# MSMEG_3137 Oxidoreductase, Mycolicibacterium smegmatis

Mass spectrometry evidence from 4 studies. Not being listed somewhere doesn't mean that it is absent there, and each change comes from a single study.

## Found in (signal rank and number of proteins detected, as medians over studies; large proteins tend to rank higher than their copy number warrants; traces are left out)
• cultured cells — no. 600 of 3600 (3 studies, 260 to 2500)

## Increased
• Mycolicibacterium smegmatis mc2155 wild-type cultures; zinc-limited vs zinc-replete medium: quantified only in WT zinc-limited (n=3)
• Mycolicibacterium smegmatis wild-type cells grown to mid-log phase in 7H9 medium; riboflavin supplementation vs none: 1.5× (n=3)

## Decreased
• Mycolicibacterium smegmatis MC2 155 cultures grown in 7H9 medium; heat shock 45 °C for 3 h vs 37 °C, wild type: 2.7× (n=3)